# Ndrg1 (Protein NDRG1) in Rattus norvegicus [Q6JE36]

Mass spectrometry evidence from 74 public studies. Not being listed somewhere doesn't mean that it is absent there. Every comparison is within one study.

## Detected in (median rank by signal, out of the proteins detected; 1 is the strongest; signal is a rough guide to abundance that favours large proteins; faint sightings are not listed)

kidney tubules — #190 of 5900 (1 study)
trigeminal ganglion — #220 of 4800 (1 study)
kidney — #290 of 4000 (6 studies, 220 to 470)
glomerulus — #380 of 6200 (1 study)
cerebellar white matter — #360 of 4900 (1 study)
cochlea — #290 of 2000 (1 study)
spinal cord — #560 of 5500 (4 studies, 410 to 630)
INS-1E cells — #650 of 6300 (2 studies, 550 to 750)
cortical neurons — #590 of 3300 (2 studies, 490 to 690)
INS-1 cells — #740 of 5000 (1 study)
NR8383 cells — #670 of 3700 (2 studies, 540 to 800)
C6 cells — #340 of 770 (1 study)
urine — #590 of 1900 (1 study)
retina — #410 of 690 (1 study)
thymus — #960 of 3800 (1 study)
spinal dorsal horn — #700 of 1700 (1 study)
biotube graft — #700 of 1600 (1 study)
colon — #790 of 1800 (1 study)
cardiomyocyte-neuron co-culture — #930 of 2500 (1 study)
ovary — #980 of 2400 (1 study)
lateral septum — #1200 of 3800 (1 study)
cerebellum molecular layer — #1500 of 5100 (1 study)
INS-1 832/13 cells — #1200 of 3200 (1 study)
visual cortex — #940 of 1900 (1 study)
neocortex — #1200 of 3300 (1 study)
astrocytes — #1000 of 2200 (2 studies, 360 to 1700)
neurointermediate lobe of pituitary — #1900 of 7400 (2 studies, 1600 to 2100)
brain — #1300 of 3200 (9 studies, middle half 1100 to 1600)
medial amygdala — #1600 of 4500 (1 study)
PC12 cells — #1600 of 3900 (1 study)
spleen — #1400 of 2600 (1 study)
cerebral cortex — #1700 of 3900 (1 study)
hippocampus — #1800 of 4200 (10 studies, middle half 1100 to 2400)
testis — #1900 of 4200 (2 studies, 1600 to 2200)
bone marrow mesenchymal stromal cells — #2700 of 7300 (1 study)
lung — #2200 of 5100 (3 studies, 1900 to 2900)
frontal cortex — #2600 of 5800 (2 studies, 1400 to 3800)
left atrium — #2700 of 5600 (1 study)
R28 cells — #2400 of 4200 (1 study)
liver — #2200 of 3400 (1 study)
skeletal muscle — #2200 of 3400 (1 study)
right atrium — #2900 of 5700 (1 study)
spermatids — #2500 of 4200 (1 study)
right ventricle — #2900 of 5300 (1 study)
Sertoli cells — #2700 of 4400 (1 study)
spermatocytes — #2700 of 4300 (1 study)
submandibular gland — #2900 of 4700 (1 study)
left ventricle — #3100 of 5400 (1 study)
heart — #3100 of 4600 (5 studies, 1900 to 4200)
medial prefrontal cortex — #3000 of 4500 (1 study)
cultured neuronal cells — #3600 of 6300 (1 study)
heart primordium — #4700 of 7200 (1 study)

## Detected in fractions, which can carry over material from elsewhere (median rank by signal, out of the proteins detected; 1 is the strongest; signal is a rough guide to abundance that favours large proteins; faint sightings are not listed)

INS-1E cells, cytoplasm — #270 of 6800 (1 study)
outer renal cortex, depleted of abundant proteins — #330 of 1500 (1 study)
INS-1E cells, membranes — #880 of 9300 (1 study)
INS-1E cells, nucleus — #1000 of 9300 (1 study)
juxtamedullary renal cortex, depleted of abundant proteins — #400 of 1500 (1 study)
brain, synaptic vesicles — #860 of 3200 (1 study)

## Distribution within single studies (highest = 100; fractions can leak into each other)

kidney 100, brain 11, spleen 6, heart 3, down to liver 1
kidney 100, testis 5, lung 4, skeletal muscle 4
microvascular fragment spheroids 100, angiotumoroids 70, tumor cell spheroids 35
fractions of INS-1E cells: cytoplasm 100, whole 36, nucleus 29, membranes 22

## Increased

angiotumoroids of primary rat breast tumor cells co-cultured with adipose-derived microvascular fragments in low-attachment culture vs spheroids of primary rat breast tumor cells grown in low-attachment culture | angiotumoroid (tumor cells plus microvascular fragments) vs tumor cell spheroid | 2× (n=4)
membrane-enriched fraction of rat L6 myoblast cell line differentiated into myotubes | 7-day myotubes vs undifferentiated myoblasts | 1.6× (n=3)
liver of adult female Wistar rats | pregnancy (day 18 of gestation) vs non-pregnant | 3.6× (n=7)

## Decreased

hearts of young Sprague-Dawley rats, males and females pooled | doxorubicin vs saline | 1.6× (n=6)
ventricular heart tissue of 3-week-old rats | Rbm20 knockout vs wild type | 2.4× (n=8)
hippocampus of 8.5-month-old male rats | NHE6 knockout vs wild type | 1.6× (n=7)

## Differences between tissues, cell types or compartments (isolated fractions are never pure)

Rattus norvegicus INS-1E cells | cytoplasm vs total lysate | 2.1× higher (n=3)
Rattus norvegicus INS-1E cells | membrane fraction vs total lysate | 2× lower (n=3)
Rattus norvegicus | kidney vs lung | 41× higher (n=8, technical repeats)
Rattus norvegicus | kidney vs liver | quantified only in kidney (n=3)
Rattus norvegicus | tubules vs glomeruli, after ex vivo perifusion | 3.3× higher (n=3)
Rattus norvegicus | liver vs brain | 37× lower (n=8, technical repeats)
Rattus norvegicus | lung vs kidney | 25× lower (n=4)
Rattus norvegicus | leg muscle vs kidney | 24× lower (n=4)
Rattus norvegicus | testis vs kidney | 20× lower (n=4)

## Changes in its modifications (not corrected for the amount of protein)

S330 phosphorylation (Q6JE36): differentiated rat L6 myotubes | DNP vs untreated | 2.2× lower (n=4)
S336 phosphorylation (Q6JE36): differentiated rat L6 myotubes | DNP vs untreated | 1.5× lower (n=4)